**Protein TASOR (TASOR), Homo sapiens (entries 1 to 259 of 518)**

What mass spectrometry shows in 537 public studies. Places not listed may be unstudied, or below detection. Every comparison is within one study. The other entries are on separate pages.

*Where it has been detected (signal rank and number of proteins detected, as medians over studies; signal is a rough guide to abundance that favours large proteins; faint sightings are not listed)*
- 143B cells | #470 of 4500 (1 study)
- D283 Med cells | #700 of 9600 (1 study)
- renal proximal tubular epithelial cells | #790 of 7500 (1 study)
- renal proximal tubular epithelial cells (Homo sapiens with BK polyomavirus) | #800 of 7500 (1 study)
- KBM-7 cells | #810 of 7500 (1 study)
- cervical squamous cell carcinoma cells | #790 of 6300 (1 study)
- lymphoma cell lines | #1100 of 9100 (1 study)
- urothelial cells (Homo sapiens with BK polyomavirus) | #1000 of 7500 (1 study)
- OCI-Ly1 cells | #1000 of 7900 (1 study)
- urothelial cells | #1000 of 7500 (1 study)
- SNU-423 cells | #1000 of 6600 (1 study)
- U1 cells (Homo sapiens with Human immunodeficiency virus 1) | #1000 of 6400 (1 study)
- ARPE-19 cells | #1200 of 8300 (1 study)
- LM2 cells | #1100 of 7400 (1 study)
- N/TERT-1 keratinocytes | #1100 of 6900 (1 study)
- BT-20 cells | #1200 of 8100 (1 study)
- VCaP cells | #1200 of 7100 (1 study)
- iPSC-derived neural cells | #1300 of 8300 (1 study)
- A549-hACE2 cells (Homo sapiens with Severe acute respiratory syndrome coronavirus 2) | #1200 of 6700 (1 study)
- A549-hACE2 cells | #1200 of 6700 (1 study)
- T-ALL cells | #1400 of 7500 (1 study)
- RC-K8 cells | #1400 of 7800 (1 study)
- fibroblasts (Homo sapiens with Human betaherpesvirus 5) | #1400 of 6900 (1 study)
- prostate tumor orthograft (Homo sapiens with Mus musculus) | #940 of 3100 (1 study)
- JJN-3 cells | #1600 of 8400 (1 study)
- HFFF-TERT fibroblasts (Homo sapiens with human cytomegalovirus) | #1300 of 5800 (1 study)
- CHME3 cells | #1100 of 3800 (1 study)
- Flp-In 293 cells | #1600 of 7700 (1 study)
- RKO cells | #1500 of 7000 (5 studies, 1300 to 2400)
- iPSC-derived midbrain progenitor cells | #1500 of 6700 (1 study)
- iPSC-derived retinal pigment epithelium | #1700 of 7600 (1 study)
- U937 cells | #1500 of 6100 (4 studies, 800 to 2000)
- brain organoids (Homo sapiens with Oropouche virus) | #1400 of 5200 (1 study)
- MEL202 R625G-DEG cells | #1700 of 7900 (1 study)
- proximal tubular epithelial cells | #1600 of 6400 (1 study)
- pleura | #1500 of 5500 (1 study)
- T2 cells | #1400 of 4700 (1 study)
- CD4+ T cells | #1700 of 7700 (3 studies, 1300 to 3600)
- HBEC3-KT cells | #1400 of 4600 (1 study)
- 1321N1 cells | #2100 of 11000 (1 study)
- NCI-H1568 cells | #1800 of 7200 (1 study)
- cultured breast cell line | #1800 of 6900 (1 study)
- embryonic stem cells | #2000 of 8000 (4 studies, 1700 to 2600)
- giant cell tumor of bone cells | #1900 of 7000 (1 study)
- 293T cells | #1900 of 7600 (1 study)
- testis | #1700 of 5700 (1 study)
- SK-MEL-28 cells | #2300 of 11000 (1 study)
- 293T cells (Homo sapiens with Severe acute respiratory syndrome coronavirus 2) | #1900 of 7600 (1 study)
- OCI-AML2 cells | #1800 of 6100 (1 study)
- CD34+ hematopoietic stem/progenitor cells | #1900 of 7000 (1 study)
- A549 cells (Homo sapiens with Simian adenovirus Y25 with Severe acute respiratory syndrome coronavirus 2) | #1800 of 6400 (1 study)
- low-grade serous ovarian cancer cells | #1300 of 3400 (1 study)
- DKFZ-BT66 cells | #1800 of 5700 (1 study)
- GAMG cells | #2000 of 7000 (2 studies, 1800 to 2100)
- THP-1 macrophages (Homo sapiens with Vaccinia virus) | #2000 of 7200 (1 study)
- OCI-AML3 cells | #1800 of 6000 (1 study)
- fibroblasts (Homo sapiens with Murine respirovirus) | #2000 of 7300 (1 study)
- SIG-M5 cells | #1800 of 5800 (1 study)
- Hep3B2.1-7 cells | #2000 of 6600 (1 study)
- fibroblasts | #2100 of 7300 (3 studies, 1800 to 3500)
- ML-2 cells | #1800 of 5800 (1 study)
- K029A cells | #2000 of 6600 (1 study)
- foreskin fibroblasts | #2300 of 9000 (1 study)
- articular chondrocytes | #2100 of 7200 (1 study)
- ovarian clear cell carcinoma cells | #1900 of 6100 (1 study)
- SEM cells | #2200 of 8100 (1 study)
- BT-549 cells | #2100 of 7000 (3 studies, 1500 to 2200)
- pluripotent stem cell-derived neurons | #1600 of 4100 (1 study)
- HSMM-C3 cells | #1600 of 4100 (1 study)
- NCI-H929 cells | #2400 of 8500 (1 study)
- HFFF-TERT fibroblasts | #2100 of 6900 (2 studies, 1600 to 2600)
- LS180 cells | #2700 of 11000 (1 study)
- HT-1080 cells | #2400 of 8500 (2 studies, 2000 to 2800)
- bone marrow plasma cells | #2000 of 5900 (1 study)
- Huh7 cells (Homo sapiens with Severe acute respiratory syndrome coronavirus 2) | #2300 of 7600 (1 study)
- RH36 cells | #1700 of 4300 (1 study)
- OV231 cells | #2200 of 7200 (1 study)
- RS4;11 cells | #2000 of 5800 (1 study)
- MM6 cells | #2000 of 5900 (1 study)
- HFFF-TERT fibroblasts (Homo sapiens with Vaccinia virus) | #2200 of 6900 (2 studies, 1700 to 2700)
- osteosarcoma cells | #2300 of 7100 (1 study)
- PL-21 cells | #2000 of 5700 (1 study)
- PLB-985 cells | #2100 of 5900 (1 study)
- Huh7 cells (Homo sapiens with MERS coronavirus) | #2300 of 6900 (1 study)
- osteoblasts | #2300 of 7100 (1 study)
- OMM2.3 cells | #1600 of 3300 (1 study)
- bone marrow mesenchymal stem cells | #2300 of 7100 (1 study)
- MDA-MB-231-LM2 cells | #2100 of 5600 (1 study)
- Caco-2 cells (Homo sapiens with Severe acute respiratory syndrome coronavirus 2) | #2200 of 6100 (2 studies, 2000 to 2300)
- TEX cells | #2300 of 6800 (1 study)
- Huh7 cells | #2400 of 7400 (9 studies, middle half 2200 to 3900)
- THP-1 cells | #2200 of 6000 (8 studies, middle half 1300 to 3000)
- NCI-H660 cells | #2700 of 9500 (1 study)
- KG-1a cells | #2200 of 6000 (1 study)
- hTERT RPE-1 cells | #2500 of 7800 (2 studies, 2400 to 2600)
- DAOY cells | #2400 of 7000 (1 study)
- HEK293T cells (Homo sapiens with Severe acute respiratory syndrome coronavirus 2) | #2100 of 5200 (1 study)
- Caco-2 cells | #2400 of 7100 (2 studies, 2300 to 2500)
- OCI-AML5 cells | #2200 of 5900 (1 study)
- HCCLM3 cells | #2200 of 5800 (1 study)
- SD-1 cells | #2200 of 5700 (1 study)
- mesenchymal stem cells | #2400 of 6900 (2 studies, 1400 to 3400)
- HEK293 cells | #2500 of 7100 (29 studies, middle half 2000 to 3600)
- 451Lu cells | #1900 of 4000 (1 study)
- Mono-Mac-6 cells | #2300 of 6000 (1 study)
- colon cancer cells | #2300 of 6100 (1 study)
- cancer cell lines | #2500 of 6900 (2 studies, 1700 to 3300)
- LS1034 cells | #2600 of 7900 (1 study)
- TIG-3 cells | #2400 of 6700 (1 study)
- SKM-1 cells | #2300 of 6000 (1 study)
- HBLAK cells | #1500 of 2400 (1 study)
- iPSC-derived neuronal cells | #2700 of 7600 (1 study)
- Hs 578T cells | #2300 of 5600 (2 studies, 2200 to 2400)
- THP-1 macrophages | #2300 of 5500 (3 studies, 2000 to 3200)
- Kasumi-1 cells | #2200 of 5000 (2 studies, 1900 to 2400)
- A549 cells (Homo sapiens with Influenza A virus) | #2900 of 8600 (3 studies, 860 to 4900)
- lentoid bodies | #2900 of 8700 (1 study)
- QBI-293 cells | #2600 of 7000 (1 study)
- melanoma | #2700 of 7300 (1 study)
- Huh7 cells (Homo sapiens with SARS coronavirus) | #2500 of 6500 (1 study)
- MOLM-13 cells | #2700 of 7600 (2 studies, 1700 to 3700)
- peripheral blood mononuclear cells | #2400 of 5900 (3 studies, 870 to 3300)
- HaCaT cells | #2900 of 8400 (3 studies, 2500 to 4600)
- CuFi-5 cells | #1900 of 3700 (1 study)
- ME-1 cells | #2400 of 5800 (1 study)
- RPMI-8226 cells | #2500 of 6200 (2 studies, 2200 to 2800)
- HEK293 Flp-In cells | #2900 of 8400 (1 study)
- Jurkat cells | #2600 of 6700 (12 studies, middle half 2000 to 3900)
- KG-1 cells | #2500 of 6000 (1 study)
- iPSC-derived cardiac cells | #2700 of 6800 (1 study)
- skeletal muscle | #2300 of 5100 (1 study)
- EOL-1 cells | #2500 of 5900 (1 study)
- HaCaT cells (Homo sapiens with Human alphaherpesvirus 1) | #2500 of 5800 (1 study)
- SNU-C5 cells (Homo sapiens with Escherichia coli) | #3100 of 9100 (1 study)
- SeAx cells | #1900 of 3500 (1 study)
- HEL92.1.7 cells | #2500 of 5800 (1 study)
- OCI cells | #1700 of 2900 (1 study)
- MCF7 cells | #2800 of 7200 (13 studies, middle half 2100 to 4100)
- MD55A3 cells | #2900 of 7700 (1 study)
- SKOV3-IP1 cells | #2600 of 6300 (1 study)
- NB1 cells | #3000 of 8300 (2 studies, 1700 to 4300)
- MCF7 and T47D cells | #2900 of 7400 (1 study)
- OECM-1 cells | #2700 of 6700 (1 study)
- DLD-1 cells | #2900 of 7800 (4 studies, 1300 to 4200)
- H1792 cells | #1800 of 2900 (1 study)
- MM.1S cells | #2800 of 6900 (4 studies, 1600 to 4400)
- T47D cells | #2500 of 5600 (3 studies, 2300 to 2900)
- SU.86.86 cells | #3000 of 7900 (1 study)
- SNU-C5 cells | #3000 of 8000 (1 study)
- HFFF-TERT fibroblasts (Homo sapiens with Human betaherpesvirus 5) | #2800 of 7000 (2 studies, 2500 to 3100)
- A375 cells | #2600 of 6200 (10 studies, middle half 1900 to 2900)
- AsPC-1 cells | #2800 of 6700 (1 study)
- MDA-MB-231 cells | #2700 of 6400 (14 studies, middle half 2400 to 3000)
- AML blasts | #2600 of 5800 (2 studies, 1700 to 3500)
- Merkel cell carcinoma xenograft tumor (Homo sapiens with Mus musculus) | #3500 of 11000 (1 study)
- cancer-associated fibroblasts | #2800 of 6700 (2 studies, 1800 to 3800)
- BE(2)-C cells | #3000 of 7400 (1 study)
- Patu-T cells | #1800 of 2800 (1 study)
- vertebra bone marrow | #2500 of 5400 (1 study)
- 1BR3-hTERT cells | #3000 of 7400 (1 study)
- hESC-derived organoids | #2900 of 7200 (1 study)
- CD8+ CAR-T cells | #2800 of 6400 (1 study)
- trophectoderm-like cells | #3200 of 8600 (1 study)
- MOLT-4 cells | #2600 of 5600 (2 studies, 1900 to 3200)
- pericytes | #2800 of 6500 (1 study)
- cultured cancer cells | #3200 of 8300 (1 study)
- NB4 cells | #2700 of 6000 (1 study)
- KYSE-270 cells | #3200 of 8300 (1 study)
- SUM159PT cells | #2700 of 6000 (4 studies, 2400 to 3400)
- WM239A cells | #2900 of 7200 (1 study)
- memory T cells | #2600 of 5500 (1 study)
- SH-SY5Y cells | #3000 of 7500 (11 studies, middle half 2000 to 3700)
- HAP1 cells | #2900 of 7100 (9 studies, middle half 1900 to 3300)
- Mast97 cells | #3300 of 8700 (1 study)
- keratinocytes | #2000 of 3300 (1 study)
- HEK293T cells | #2700 of 6000 (30 studies, middle half 2100 to 3400)
- A549 cells (Homo sapiens with Human adenovirus C serotype 5) | #2600 of 5600 (1 study)
- astrocytes (Homo sapiens with Human immunodeficiency virus 1 with Severe acute respiratory syndrome coronavirus 2) | #2600 of 5600 (1 study)
- HPAC cells | #2700 of 6100 (1 study)
- Flp-In T-REx 293 cells | #3200 of 8300 (1 study)
- T24 cells | #3100 of 7700 (2 studies, 2300 to 3900)
- naive T cells | #2600 of 5400 (1 study)
- U2OS cells | #2900 of 6700 (9 studies, middle half 2200 to 3600)
- SW480 cells | #3100 of 7400 (6 studies, 2700 to 4000)
- RD cells | #3100 of 7700 (2 studies, 2000 to 4300)
- A549 cells | #2900 of 6700 (18 studies, middle half 2500 to 3800)
- CD8+ T cells | #1800 of 2600 (1 study)
- MDA-MB-468 cells | #2900 of 6700 (3 studies, 2900 to 3800)
- medulloblastoma tumor | #3300 of 8300 (1 study)
- OVCAR-3 cells | #3400 of 8700 (2 studies, 2700 to 4000)
- OVCAR-8 cells | #2900 of 6300 (2 studies, 1800 to 4000)
- pericytes (Homo sapiens with Human immunodeficiency virus 1 with Severe acute respiratory syndrome coronavirus 2) | #2900 of 6500 (1 study)
- NCI-H2030 cells | #2900 of 6200 (1 study)
- kidney tubular epithelial cells | #3500 of 9200 (1 study)
- cerebral organoids | #3200 of 7700 (2 studies, 2900 to 3500)
- pericytes (Homo sapiens with Severe acute respiratory syndrome coronavirus 2) | #3000 of 6500 (1 study)
- Calu-3 cells (Homo sapiens with Severe acute respiratory syndrome coronavirus 2) | #3200 of 7400 (3 studies, 2600 to 5200)
- MAST109 cells | #3400 of 8700 (1 study)
- astrocytes | #2800 of 5600 (1 study)
- valve interstitial cells | #3200 of 7600 (1 study)
- SW620 cells | #3100 of 6800 (3 studies, 2600 to 3600)
- A549 cells (Homo sapiens with Influenza B virus) | #2700 of 5300 (1 study)
- kidney cortex | #2100 of 3100 (1 study)
- MelJuSo cells | #3100 of 6700 (1 study)
- astrocytes (Homo sapiens with Severe acute respiratory syndrome coronavirus 2) | #2800 of 5600 (1 study)
- LP-1 cells | #3400 of 8100 (1 study)
- A2780 cells | #3200 of 7300 (3 studies, 2700 to 4600)
- TT cells | #3400 of 8100 (1 study)
- iPSC-derived cardioids | #2500 of 4600 (1 study)
- OV81.2 cells | #3200 of 7200 (1 study)
- kidney organoids | #2500 of 4200 (1 study)
- chronic lymphocytic leukemia cells | #2200 of 3400 (2 studies, 2000 to 2500)
- PC-3 cells | #3200 of 6900 (7 studies, 1700 to 4200)
- COR-L24 cells | #3500 of 8500 (1 study)
- iPSC-derived astrocytes (Homo sapiens with JC polyomavirus) | #3400 of 7600 (1 study)
- OPM-2 cells | #3500 of 8100 (1 study)
- 22Rv1 cells | #3100 of 6300 (2 studies, 2700 to 3400)
- U-87 MG cells | #3500 of 7900 (2 studies, 3200 to 3700)
- SK-BR-3 cells | #2900 of 5700 (2 studies, 2900 to 3000)
- MRC-5 cells | #3000 of 5900 (1 study)
- H460 cells | #3200 of 6500 (1 study)
- iPSC-derived neurons | #3400 of 7500 (2 studies, 2900 to 3900)
- pluripotent stem cells | #2900 of 5600 (1 study)
- LM3 cells | #2800 of 5300 (1 study)
- Ramos cells | #3200 of 6600 (1 study)
- peripheral blood leukemia cells | #2900 of 5600 (3 studies, 2300 to 3100)
- MRC-5 cells (Homo sapiens with Simian adenovirus Y25 with Severe acute respiratory syndrome coronavirus 2) | #3000 of 5900 (1 study)
- THP-1 cells (Homo sapiens with Semliki Forest virus) | #2800 of 4900 (1 study)
- UM-UC-3 cells | #2800 of 5200 (1 study)
- iPSC-derived microglia | #3200 of 6700 (2 studies, 2600 to 3900)
- Ishikawa cells | #3300 of 6800 (1 study)
- lung | #4000 of 9800 (2 studies, 3500 to 4400)
- SNU-387 cells | #3200 of 6300 (2 studies, 2600 to 3800)
- BT-474 cells | #3000 of 5600 (3 studies, 2800 to 4900)
- peripheral blood AML blasts | #3000 of 5500 (1 study)
- MIA PaCa-2 cells | #3300 of 6500 (6 studies, 1400 to 4700)
- SCaBER cells | #3000 of 5400 (1 study)
- CD4+CCR6+ T cells | #2900 of 5000 (1 study)
- PSN1 cells | #3800 of 8900 (1 study)
- HepG2 cells | #3600 of 7700 (11 studies, middle half 3200 to 3800)
- medulloblastoma | #3600 of 7700 (2 studies, 3200 to 3900)
- A-498 cells | #3500 of 7400 (1 study)
- stem cell-derived cardiomyocyte aggregates | #2600 of 4000 (1 study)
- MEG-01 cells | #3500 of 7400 (1 study)
- SCC13 cells | #2700 of 4400 (1 study)
- SW1463 cells | #3800 of 8600 (1 study)
- SK-N-BE(2) cells | #3100 of 5600 (1 study)
- prostate cancer organoids | #3500 of 7100 (1 study)
- gastric cancer cell lines | #3600 of 7500 (1 study)
- HCT116 cells | #3400 of 6700 (14 studies, middle half 2700 to 3900)
- DKFZ-BT40 cells | #3100 of 5600 (1 study)
- tumor pericytes | #3100 of 5600 (1 study)
- NCI-H1975 cells | #3700 of 7900 (1 study)
- A431 cells | #3700 of 8000 (2 studies, 2800 to 4700)
- HL-60 cells | #3200 of 5700 (3 studies, 2800 to 3400)
- Calu-3 cells | #3600 of 7400 (2 studies, 2200 to 5000)
- luminal progenitor cells | #3200 of 5800 (1 study)
- SK-OV-3 cells | #2900 of 4800 (3 studies, 2000 to 3000)
- K562 cells | #3500 of 6900 (14 studies, middle half 2800 to 4000)